Canis lupus Thioredoxin (J9NWJ5)

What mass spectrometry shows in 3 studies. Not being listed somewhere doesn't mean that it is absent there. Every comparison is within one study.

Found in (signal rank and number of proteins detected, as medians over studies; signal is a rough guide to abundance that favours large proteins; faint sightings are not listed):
• SI-6 cells (Canis lupus familiaris with Influenza A virus): #120 of 1300 (1 study)
• MDCK cells (Canis lupus familiaris with Influenza A virus): #150 of 1300 (1 study)
• cerebrospinal fluid: #260 of 1000 (1 study)

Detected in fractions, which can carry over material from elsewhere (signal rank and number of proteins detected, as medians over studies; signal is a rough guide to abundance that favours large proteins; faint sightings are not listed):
• proximal colon, mucus: #76 of 3200 (1 study)
• distal colon, mucus: #81 of 3600 (1 study)
• duodenum, mucus: #94 of 3300 (1 study)
• jejunum, mucus: #130 of 3500 (1 study)
• cecum, mucus: #120 of 2700 (1 study)
• ileum, mucus: #130 of 3100 (1 study)
• cerebrospinal fluid, extracellular vesicles: #130 of 1300 (1 study)
• cerebrospinal fluid, SEC fraction 4: #230 of 1100 (1 study)
• cerebrospinal fluid, depleted of abundant proteins: #230 of 1100 (1 study)

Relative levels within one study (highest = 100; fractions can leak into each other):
• fractions of cerebrospinal fluid: extracellular vesicles 100, depleted of abundant proteins 37, SEC fraction 4 28, whole 24, down to SEC fraction 5 5

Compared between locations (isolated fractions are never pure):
• SEC fraction 3 (EV-enriched) vs intact CSF [pooled cerebrospinal fluid from dogs]: 4-fold higher (n=3)
• SEC fraction 3 vs SEC fraction 5 [pooled cerebrospinal fluid from dogs]: 15-fold higher (n=3)